## yyaE (Probable oxidoreductase YyaE) in Bacillus subtilis

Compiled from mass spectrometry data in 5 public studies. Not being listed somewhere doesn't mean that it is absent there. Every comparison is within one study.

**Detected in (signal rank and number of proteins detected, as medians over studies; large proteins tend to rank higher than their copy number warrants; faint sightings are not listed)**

cultured cells	no. 1100 of 1700 (3 studies, 790 to 1200)
pellicle biofilm	no. 1700 of 2500 (1 study)

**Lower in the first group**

Bacillus subtilis PY79 wild-type cells; 3% ethanol (60 min) vs untreated: 1.9-fold (n=3)
Bacillus subtilis cultures grown in LB medium at 37 °C; 60 min at 54 °C vs before heat shock, wild type: 3.1-fold (n=3)
pellicle biofilm of Bacillus subtilis NCIB 3610; 20 h vs 8 h of biofilm growth: quantified only in 8 h (n=3)
pellicle biofilm of Bacillus subtilis NCIB 3610; 32 h vs 8 h of biofilm growth: quantified only in 8 h (n=3)